== Ank – Ankyrin, isoform B, Drosophila melanogaster [Q0KIE7] ==

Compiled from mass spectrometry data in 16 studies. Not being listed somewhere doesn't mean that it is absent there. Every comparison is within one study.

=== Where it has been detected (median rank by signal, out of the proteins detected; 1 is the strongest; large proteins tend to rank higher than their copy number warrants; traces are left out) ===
head	rank 470 of 5300 (3 studies, 370 to 800)
female reproductive tract	rank 340 of 1700 (1 study)
prepupa	rank 1000 of 6900 (1 study)
midgut	rank 600 of 1900 (2 studies, 530 to 670)
trachea	rank 380 of 700 (1 study)
whole body	rank 1200 of 4900 (2 studies, 930 to 1400)
larva	rank 1300 of 5100 (2 studies, 1200 to 1400)
flight muscle	rank 900 of 2200 (1 study)
male accessory gland	rank 970 of 1500 (1 study)
testis	rank 2600 of 5700 (1 study)

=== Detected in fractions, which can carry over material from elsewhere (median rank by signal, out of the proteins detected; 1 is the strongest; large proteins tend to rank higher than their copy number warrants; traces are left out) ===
brain, mitochondria	rank 520 of 2000 (1 study)

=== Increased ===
dissected guts of adult male Drosophila melanogaster; P. entomophila infection (16 h) vs uninfected: 1.6x (n=5)
dissected guts of adult female Drosophila melanogaster; P. entomophila infection (16 h) vs uninfected: 1.6x (n=5)
indirect flight muscles of adult Drosophila melanogaster; salm knockdown vs wild type: 1.9x (n=2)

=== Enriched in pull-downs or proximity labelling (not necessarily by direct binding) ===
NeutrAvidin pull-downs of biotinylated proteins from fat body of Drosophila melanogaster larvae 0 h after wing imaginal disc ablation; cytosolic V5-TurboID vs lacZ without TurboID: 2.5x (n=3)
NeutrAvidin pull-downs of biotinylated proteins from fat body of non-ablated Drosophila melanogaster larvae, sampled at the 0 h time point; cytosolic V5-TurboID vs lacZ without TurboID: 22x (n=3)
oligo-dT polyA+ RNA pull-downs from Drosophila S2 cells; UV crosslinked vs non-crosslinked: 7.3x (n=3)

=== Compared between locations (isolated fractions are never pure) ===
Drosophila melanogaster; jump muscle vs flight muscle: 2.5x higher (n=2)